## Equus caballus MTHFD1, C-1-tetrahydrofolate synthase, cytoplasmic

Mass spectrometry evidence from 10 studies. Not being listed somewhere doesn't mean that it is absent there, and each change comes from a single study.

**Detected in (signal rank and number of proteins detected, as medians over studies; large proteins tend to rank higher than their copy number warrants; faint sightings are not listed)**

• uterine fluid  no. 36 of 360 (1 study)
• articular cartilage  no. 210 of 3000 (1 study)
• synovial fluid  no. 110 of 670 (1 study)
• myofibroblasts  no. 300 of 3200 (1 study)
• right ventricle  no. 420 of 4600 (1 study)
• right atrium  no. 450 of 3900 (2 studies, 330 to 570)
• dental pulp  no. 230 of 880 (1 study)
• deep digital flexor tendon  no. 520 of 3900 (1 study)
• left atrium  no. 470 of 3100 (3 studies, 410 to 590)
• superficial digital flexor tendon  no. 580 of 4600 (1 study)
• left ventricle  no. 560 of 3600 (2 studies, 440 to 680)
• common digital extensor tendon  no. 590 of 3800 (1 study)
• endometrium  no. 460 of 2000 (1 study)
• yolk sac fluid  no. 260 of 660 (1 study)